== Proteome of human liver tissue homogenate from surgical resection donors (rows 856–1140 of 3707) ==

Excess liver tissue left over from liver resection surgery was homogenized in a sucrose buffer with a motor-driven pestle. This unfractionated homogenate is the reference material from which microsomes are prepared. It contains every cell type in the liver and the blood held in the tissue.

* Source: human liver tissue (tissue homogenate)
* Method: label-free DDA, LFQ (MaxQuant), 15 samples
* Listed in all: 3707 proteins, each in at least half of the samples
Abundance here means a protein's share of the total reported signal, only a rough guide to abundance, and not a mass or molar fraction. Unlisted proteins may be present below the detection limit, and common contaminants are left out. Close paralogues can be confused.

* MTDH, Protein LYRIC	150 ppm
* PGRMC2, Membrane-associated progesterone receptor component 2	150 ppm
* PEPD, Xaa-Pro dipeptidase	150 ppm
* TOMM70, Mitochondrial import receptor subunit TOM70	150 ppm
* DAD1, Dolichyl-diphosphooligosaccharide--protein glycosyltransferase subunit DAD1	150 ppm
* AK1, Adenylate kinase isoenzyme 1	150 ppm
* VAT1, Synaptic vesicle membrane protein VAT-1 homolog	150 ppm
* PDXK, Pyridoxal kinase	150 ppm
* SLC25A15, Mitochondrial ornithine transporter 1	150 ppm
* ACLY, ATP-citrate synthase	150 ppm
* SERBP1, SERPINE1 mRNA-binding protein 1	150 ppm
* CYB5R1, NADH-cytochrome b5 reductase 1	150 ppm
* FKBP3, Peptidyl-prolyl cis-trans isomerase FKBP3	150 ppm
* RPS28, Small ribosomal subunit protein eS28	150 ppm
* ITPR2, Inositol 1,4,5-trisphosphate-gated calcium channel ITPR2	150 ppm
* NAPA, Alpha-soluble NSF attachment protein	150 ppm
* MPC1, Mitochondrial pyruvate carrier 1	150 ppm
* VAPB, Vesicle-associated membrane protein-associated protein B/C	150 ppm
* DPYD, Dihydropyrimidine dehydrogenase [NADP(+)]	150 ppm
* FAHD2A/FAHD2B, Oxaloacetate tautomerase FAHD2A, mitochondrial	150 ppm
* RBM10, RNA-binding protein 10	150 ppm
* GAMT, Guanidinoacetate N-methyltransferase	150 ppm
* SRPRB, Signal recognition particle receptor subunit beta	150 ppm
* SPTB, Spectrin beta chain, erythrocytic	150 ppm
* UQCRB, Cytochrome b-c1 complex subunit 7	150 ppm
* C1QBP, Complement component 1 Q subcomponent-binding protein, mitochondrial	150 ppm
* PSMC2, 26S proteasome regulatory subunit 7	150 ppm
* APOL2, Apolipoprotein L2	150 ppm
* LDHB, L-lactate dehydrogenase B chain	150 ppm
* GGH, Gamma-glutamyl hydrolase	150 ppm
* MIA3, Transport and Golgi organization protein 1 homolog	150 ppm
* MVD, Diphosphomevalonate decarboxylase	150 ppm
* PSMB6, Proteasome subunit beta type-6	140 ppm
* MATR3, Matrin-3	140 ppm
* FECH, Ferrochelatase, mitochondrial	140 ppm
* RPS10-NUDT3, Small ribosomal subunit protein eS10	140 ppm
* COX6B1, Cytochrome c oxidase subunit 6B1	140 ppm
* RETSAT, All-trans-retinol 13,14-reductase	140 ppm
* HMGCS1, Hydroxymethylglutaryl-CoA synthase, cytoplasmic	140 ppm
* MMAB, Corrinoid adenosyltransferase MMAB	140 ppm
* PDLIM5, PDZ and LIM domain protein 5	140 ppm
* TPM1, Tropomyosin 1	140 ppm
* TNXB, Tenascin-X	140 ppm
* RPS12, Small ribosomal subunit protein eS12	140 ppm
* HNRNPH2, Heterogeneous nuclear ribonucleoprotein H2	140 ppm
* DECR2, Peroxisomal 2,4-dienoyl-CoA reductase [(3E)-enoyl-CoA-producing]	140 ppm
* MTHFS, 5-formyltetrahydrofolate cyclo-ligase	140 ppm
* PRXL2A, Peroxiredoxin-like 2A	140 ppm
* PA2G4, Proliferation-associated protein 2G4	140 ppm
* RPS15, Small ribosomal subunit protein uS19	140 ppm
* UBE2N, Ubiquitin-conjugating enzyme E2 N	140 ppm
* NDUFS3, NADH dehydrogenase [ubiquinone] iron-sulfur protein 3, mitochondrial	140 ppm
* GMPPA, Mannose-1-phosphate guanylyltransferase regulatory subunit alpha	140 ppm
* AFG3L2, Mitochondrial inner membrane m-AAA protease component AFG3L2	140 ppm
* KMO, Kynurenine 3-monooxygenase	140 ppm
* DPYSL2, Dihydropyrimidinase-related protein 2	140 ppm
* YWHAQ, 14-3-3 protein theta	140 ppm
* TAF15, TATA-binding protein-associated factor 2N	140 ppm
* HEBP1, Heme-binding protein 1	140 ppm
* KYNU, Kynureninase	140 ppm
* GLRX, Glutaredoxin-1	140 ppm
* CAPZB, F-actin-capping protein subunit beta	130 ppm
* NDUFS2, NADH dehydrogenase [ubiquinone] iron-sulfur protein 2, mitochondrial	130 ppm
* LRRC59, Leucine-rich repeat-containing protein 59	130 ppm
* KARS1, Lysine--tRNA ligase	130 ppm
* SSR1, Translocon-associated protein subunit alpha	130 ppm
* PSMB5, Proteasome subunit beta type-5	130 ppm
* USP9X, Ubiquitin carboxyl-terminal hydrolase 9X	130 ppm
* ATL3, Atlastin-3	130 ppm
* PRKAR1A, cAMP-dependent protein kinase type I-alpha regulatory subunit	130 ppm
* HDAC6, Protein deacetylase HDAC6	130 ppm
* DHCR7, 7-dehydrocholesterol reductase	130 ppm
* APEX1, DNA repair nuclease/redox regulator APEX1	130 ppm
* CHDH, Choline dehydrogenase, mitochondrial	130 ppm
* CPPED1, Serine/threonine-protein phosphatase CPPED1	130 ppm
* PDLIM1, PDZ and LIM domain protein 1	130 ppm
* DCN, Decorin	130 ppm
* MLYCD, Malonyl-CoA decarboxylase, mitochondrial	130 ppm
* PDZK1/PDZK1P1, Na(+)/H(+) exchange regulatory cofactor NHE-RF3	130 ppm
* JUP, Junction plakoglobin	130 ppm
* DBNL, Drebrin-like protein	130 ppm
* LHPP, Phospholysine phosphohistidine inorganic pyrophosphate phosphatase	130 ppm
* SCLY, Selenocysteine lyase	130 ppm
* RPLP1, Large ribosomal subunit protein P1	130 ppm
* ACACA, Acetyl-CoA carboxylase 1	130 ppm
* TTPA, Alpha-tocopherol transfer protein	130 ppm
* ASAH1, Acid ceramidase	130 ppm
* PSMD13, 26S proteasome non-ATPase regulatory subunit 13	130 ppm
* NSFL1C, NSFL1 cofactor p47	130 ppm
* CORO1B, Coronin-1B	130 ppm
* GSTP1, Glutathione S-transferase P	130 ppm
* ATP5ME, ATP synthase F(0) complex subunit e, mitochondrial	130 ppm
* AMT, Aminomethyltransferase, mitochondrial	130 ppm
* SRP72, Signal recognition particle subunit SRP72	130 ppm
* RAB2A, Ras-related protein Rab-2A	130 ppm
* LRRC47, Leucine-rich repeat-containing protein 47	120 ppm
* SET/SETSIP, Protein SET	120 ppm
* NANS, N-acetylneuraminate-9-phosphate synthase	120 ppm
* NIPSNAP3A, Protein NipSnap homolog 3A	120 ppm
* BBOX1, Gamma-butyrobetaine dioxygenase	120 ppm
* ILF3, Interleukin enhancer-binding factor 3	120 ppm
* FAM162A, Protein FAM162A	120 ppm
* TBCA, Tubulin-specific chaperone A	120 ppm
* PSMB7, Proteasome subunit beta type-7	120 ppm
* F2, Prothrombin	120 ppm
* PSMC4, 26S proteasome regulatory subunit 6B	120 ppm
* SEPTIN11, Septin-11	120 ppm
* ADI1, Acireductone dioxygenase	120 ppm
* PSMD6, 26S proteasome non-ATPase regulatory subunit 6	120 ppm
* NONO, Non-POU domain-containing octamer-binding protein	120 ppm
* ERLIN1, Erlin-1	120 ppm
* SLC37A4, Glucose-6-phosphate exchanger SLC37A4	120 ppm
* OLA1, Obg-like ATPase 1	120 ppm
* CYB5B, Cytochrome b5 type B	120 ppm
* AP2A1, AP-2 complex subunit alpha-1	120 ppm
* NPEPPS, Puromycin-sensitive aminopeptidase	120 ppm
* SRSF7, Serine/arginine-rich splicing factor 7	120 ppm
* OGDH, 2-oxoglutarate dehydrogenase complex component E1	120 ppm
* RPL22, Large ribosomal subunit protein eL22	120 ppm
* AADAT, Kynurenine/alpha-aminoadipate aminotransferase, mitochondrial	120 ppm
* SEPTIN7, Septin-7	120 ppm
* ERAP1, Endoplasmic reticulum aminopeptidase 1	120 ppm
* NUCB1, Nucleobindin-1	120 ppm
* CYP4F11, Cytochrome P450 4F11	120 ppm
* STARD10, START domain-containing protein 10	120 ppm
* S100A11, Protein S100-A11	120 ppm
* KHSRP, Far upstream element-binding protein 2	120 ppm
* OPA1, Dynamin-like GTPase OPA1, mitochondrial	120 ppm
* PHKA2, Phosphorylase b kinase regulatory subunit alpha, liver isoform	120 ppm
* UFL1, E3 UFM1-protein ligase 1	120 ppm
* IPO5, Importin-5	120 ppm
* PHKB, Phosphorylase b kinase regulatory subunit beta	120 ppm
* DLAT, Dihydrolipoyllysine-residue acetyltransferase component of pyruvate dehydrogenase complex, mitochondrial	120 ppm
* VWA8, von Willebrand factor A domain-containing protein 8	120 ppm
* CAVIN1, Caveolae-associated protein 1	120 ppm
* ACTA2/ACTG2, Actin, aortic smooth muscle	120 ppm
* FAU, Ubiquitin-like FUBI-ribosomal protein eS30 fusion protein	120 ppm
* EEA1, Early endosome antigen 1	110 ppm
* IDI1, Isopentenyl-diphosphate Delta-isomerase 1	110 ppm
* COPE, Coatomer subunit epsilon	110 ppm
* PRKAA1, 5'-AMP-activated protein kinase catalytic subunit alpha-1	110 ppm
* TFG, Protein TFG	110 ppm
* APOH, Beta-2-glycoprotein 1	110 ppm
* RER1, Protein RER1	110 ppm
* ABCB11, Bile salt export pump	110 ppm
* SCRN2, Secernin-2	110 ppm
* PSMC3, 26S proteasome regulatory subunit 6A	110 ppm
* HNRNPA0, Heterogeneous nuclear ribonucleoprotein A0	110 ppm
* MCFD2, Multiple coagulation factor deficiency protein 2	110 ppm
* CORO1C, Coronin-1C	110 ppm
* PGM3, Phosphoacetylglucosamine mutase	110 ppm
* RPS21, Small ribosomal subunit protein eS21	110 ppm
* PSMB2, Proteasome subunit beta type-2	110 ppm
* SDHC, Succinate dehydrogenase cytochrome b560 subunit, mitochondrial	110 ppm
* NSDHL, Sterol-4-alpha-carboxylate 3-dehydrogenase, decarboxylating	110 ppm
* CBR4, 3-oxoacyl-[acyl-carrier-protein] reductase	110 ppm
* PLG, Plasminogen	110 ppm
* SORBS2, Sorbin and SH3 domain-containing protein 2	110 ppm
* NSF, Vesicle-fusing ATPase	110 ppm
* MT-CO3, Cytochrome c oxidase subunit 3	110 ppm
* AP2M1, AP-2 complex subunit mu	110 ppm
* ILK, Scaffold protein ILK	110 ppm
* TIMM13, Mitochondrial import inner membrane translocase subunit Tim13	110 ppm
* ARF6, ADP-ribosylation factor 6	110 ppm
* ANK1, Ankyrin-1	110 ppm
* RPL36, Large ribosomal subunit protein eL36	110 ppm
* ATAD3A/ATAD3B, ATPase family AAA domain-containing protein 3A	110 ppm
* GPX1, Glutathione peroxidase 1	110 ppm
* HSPA6/HSPA7, Heat shock 70 kDa protein 6	110 ppm
* CYP51A1, Lanosterol 14-alpha demethylase	110 ppm
* AP1B1, AP-1 complex subunit beta-1	110 ppm
* GLYCTK, Glycerate kinase	110 ppm
* HAL, Histidine ammonia-lyase	110 ppm
* SAR1A, Small COPII coat GTPase SAR1A	110 ppm
* SHPK, Sedoheptulokinase	110 ppm
* YARS1, Tyrosine--tRNA ligase, cytoplasmic	110 ppm
* ILF2, Interleukin enhancer-binding factor 2	110 ppm
* PRKACA, cAMP-dependent protein kinase catalytic subunit alpha	110 ppm
* GNPNAT1, Glucosamine 6-phosphate N-acetyltransferase	110 ppm
* COTL1, Coactosin-like protein	110 ppm
* CERS2, Ceramide synthase 2	110 ppm
* AHSG, Alpha-2-HS-glycoprotein	110 ppm
* ITGB1, Integrin beta-1	110 ppm
* RTCB, RNA-splicing ligase RtcB homolog	110 ppm
* ADHFE1, Hydroxyacid-oxoacid transhydrogenase, mitochondrial	110 ppm
* AGT, Angiotensinogen	110 ppm
* MYDGF, Myeloid-derived growth factor	110 ppm
* CORO1A, Coronin-1A	110 ppm
* STEAP3, Metalloreductase STEAP3	110 ppm
* EIF2S3/EIF2S3B, Eukaryotic translation initiation factor 2 subunit 3	110 ppm
* LPCAT3, Lysophospholipid acyltransferase 5	110 ppm
* NHERF1, Na(+)/H(+) exchange regulatory cofactor NHE-RF1	110 ppm
* YWHAH, 14-3-3 protein eta	110 ppm
* IGHG3, Immunoglobulin heavy constant gamma 3	110 ppm
* CDC42, Cell division control protein 42 homolog	110 ppm
* HEBP2, Heme-binding protein 2	110 ppm
* LYZ, Lysozyme C	100 ppm
* NDUFS7, NADH dehydrogenase [ubiquinone] iron-sulfur protein 7, mitochondrial	100 ppm
* EIF3C/EIF3CL, Eukaryotic translation initiation factor 3 subunit C	100 ppm
* ACSF2, Medium-chain acyl-CoA ligase ACSF2, mitochondrial	100 ppm
* ATP5PF, ATP synthase peripheral stalk subunit F6, mitochondrial	100 ppm
* HP1BP3, Heterochromatin protein 1-binding protein 3	100 ppm
* FGGY, FGGY carbohydrate kinase domain-containing protein	100 ppm
* RBP5, Retinol-binding protein 5	100 ppm
* CLIC4, Chloride intracellular channel protein 4	100 ppm
* DDX1, ATP-dependent RNA helicase DDX1	100 ppm
* ELANE, Neutrophil elastase	100 ppm
* ETHE1, Persulfide dioxygenase ETHE1, mitochondrial	100 ppm
* PREP, Prolyl endopeptidase	100 ppm
* TPMT, Thiopurine S-methyltransferase	100 ppm
* SACM1L, Phosphatidylinositol-3-phosphatase SAC1	100 ppm
* TMEM109, Voltage-gated monoatomic cation channel TMEM109	100 ppm
* MYO18A, Unconventional myosin-XVIIIa	100 ppm
* RBP1, Retinol-binding protein 1	100 ppm
* SAMHD1, Deoxynucleoside triphosphate triphosphohydrolase SAMHD1	100 ppm
* MAT2B, Methionine adenosyltransferase 2 subunit beta	100 ppm
* FKBP4, Peptidyl-prolyl cis-trans isomerase FKBP4	100 ppm
* HAO2, 2-Hydroxyacid oxidase 2	100 ppm
* UBE2V1, Ubiquitin-conjugating enzyme E2 variant 1	100 ppm
* IARS1, Isoleucine--tRNA ligase, cytoplasmic	100 ppm
* PURA, Transcriptional activator protein Pur-alpha	100 ppm
* EIF2S1, Eukaryotic translation initiation factor 2 subunit 1	100 ppm
* GART, Trifunctional purine biosynthetic protein adenosine-3	100 ppm
* LACTB2, Endoribonuclease LACTB2	99 ppm
* PSMB8, Proteasome subunit beta type-8	99 ppm
* ARPC3, Actin-related protein 2/3 complex subunit 3	99 ppm
* PRELP, Prolargin	99 ppm
* EIF6, Eukaryotic translation initiation factor 6	99 ppm
* APOC2, Apolipoprotein C-II	99 ppm
* ARPC1B, Actin-related protein 2/3 complex subunit 1B	99 ppm
* TFR2, Transferrin receptor protein 2	99 ppm
* COL1A2, Collagen alpha-2(I) chain	99 ppm
* CLASP1, CLIP-associating protein 1	98 ppm
* XPO1, Exportin-1	98 ppm
* DHRS7, Dehydrogenase/reductase SDR family member 7	98 ppm
* EIF3E, Eukaryotic translation initiation factor 3 subunit E	98 ppm
* NUCKS1, Nuclear ubiquitous casein and cyclin-dependent kinase substrate 1	98 ppm
* THEM6, Protein THEM6	98 ppm
* C8orf82, UPF0598 protein C8orf82	98 ppm
* PARP1, Poly [ADP-ribose] polymerase 1	98 ppm
* SLC25A18, Mitochondrial glutamate carrier 2	98 ppm
* RAB10, Ras-related protein Rab-10	97 ppm
* ABCA6, ATP-binding cassette sub-family A member 6	97 ppm
* SERPINB6, Serpin B6	97 ppm
* MBL2, Mannose-binding protein C	96 ppm
* UQCRQ, Cytochrome b-c1 complex subunit 8	96 ppm
* NDUFA10, NADH dehydrogenase [ubiquinone] 1 alpha subcomplex subunit 10, mitochondrial	96 ppm
* FUOM, Fucose mutarotase	96 ppm
* AMACR, Alpha-methylacyl-CoA racemase	96 ppm
* FAHD1, Oxaloacetate tautomerase FAHD1, mitochondrial	96 ppm
* PTGES3, Prostaglandin E synthase 3	96 ppm
* TMED9, Transmembrane emp24 domain-containing protein 9	96 ppm
* COQ9, Ubiquinone biosynthesis protein COQ9, mitochondrial	96 ppm
* MACROH2A1, Core histone macro-H2A.1	95 ppm
* ASPH, Aspartyl/asparaginyl beta-hydroxylase	95 ppm
* NDUFA13, NADH dehydrogenase [ubiquinone] 1 alpha subcomplex subunit 13	95 ppm
* CTTN, Src substrate cortactin	95 ppm
* MT-ATP6, ATP synthase F(0) complex subunit a	94 ppm
* AZGP1, Zinc-alpha-2-glycoprotein	94 ppm
* ABHD10, Palmitoyl-protein thioesterase ABHD10, mitochondrial	94 ppm
* NAGK, N-acetyl-D-glucosamine kinase	94 ppm
* HEXB, Beta-hexosaminidase subunit beta	94 ppm
* AIG1, Androgen-induced gene 1 protein	94 ppm
* SNTB1, Beta-1-syntrophin	94 ppm
* PRPF8, Pre-mRNA-processing-splicing factor 8	94 ppm
* SUB1, Activated RNA polymerase II transcriptional coactivator p15	94 ppm
* PON2, Serum paraoxonase/arylesterase 2	94 ppm
* GCKR, Glucokinase regulatory protein	94 ppm
* PSMD5, 26S proteasome non-ATPase regulatory subunit 5	93 ppm
* PUF60, Poly(U)-binding-splicing factor PUF60	93 ppm
* DYNLL2, Dynein light chain 2, cytoplasmic	93 ppm
* CD14, Monocyte differentiation antigen CD14	93 ppm
* SEC63, Translocation protein SEC63 homolog	93 ppm
* SIGMAR1, Sigma non-opioid intracellular receptor 1	93 ppm
* EIF3L, Eukaryotic translation initiation factor 3 subunit L	93 ppm
* A1CF, APOBEC1 complementation factor	92 ppm
* FIS1, Mitochondrial fission 1 protein	92 ppm
* FAM120A, Constitutive coactivator of PPAR-gamma-like protein 1	92 ppm
* STAT1, Signal transducer and activator of transcription 1-alpha/beta	92 ppm
* UAP1, UDP-N-acetylhexosamine pyrophosphorylase	92 ppm
* GFUS, GDP-L-fucose synthase	92 ppm
* CYP4F2, Cytochrome P450 4F2	92 ppm
* OCIAD2, OCIA domain-containing protein 2	91 ppm
* TTLL12, Tubulin--tyrosine ligase-like protein 12	91 ppm
* CCDC47, PAT complex subunit CCDC47	91 ppm